# Sus scrofa Proteasome subunit beta (PSMB10) [A0A287BRV0]

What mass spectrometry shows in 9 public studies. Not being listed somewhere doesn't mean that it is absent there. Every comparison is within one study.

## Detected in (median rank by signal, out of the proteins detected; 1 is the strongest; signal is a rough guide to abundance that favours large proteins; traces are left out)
stomach fundus; #380 of 2400 (1 study)
jejunum; #510 of 3500 (1 study)
distal colon; #530 of 3200 (1 study)
jejunum; #360 of 1300 (1 study)
jejunum (Sus scrofa domesticus with Porcine epidemic diarrhea virus); #360 of 1300 (1 study)
ileum; #640 of 3300 (1 study)
stomach pylorus; #640 of 3000 (1 study)
cecum; #930 of 3500 (1 study)
duodenum; #1200 of 3500 (1 study)
lung lower lobe; #1700 of 3200 (1 study)
lung; #2500 of 6100 (1 study)
lung; #2200 of 4600 (1 study)
endometrium; #2400 of 5100 (1 study)
lung upper lobe; #1800 of 2900 (1 study)
pancreatic ductal organoids; #3300 of 8300 (1 study)
pancreas; #3900 of 6000 (1 study)

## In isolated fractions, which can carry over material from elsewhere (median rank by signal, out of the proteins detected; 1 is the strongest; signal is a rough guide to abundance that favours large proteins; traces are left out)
liver, microsomes; #450 of 1800 (1 study)